Sphingolipid delta(4)-desaturase DES1 (DEGS1) in Sus scrofa

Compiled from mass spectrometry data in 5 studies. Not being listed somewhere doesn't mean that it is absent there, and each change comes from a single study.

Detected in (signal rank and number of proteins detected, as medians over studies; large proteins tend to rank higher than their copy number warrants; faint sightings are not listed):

• anterior pituitary cells [no. 2900 of 6400 (1 study)]
• pancreas [no. 3100 of 6500 (2 studies, 2800 to 3500)]
• pancreatic ductal organoids [no. 3800 of 8300 (1 study)]
• lung [no. 3900 of 6100 (1 study)]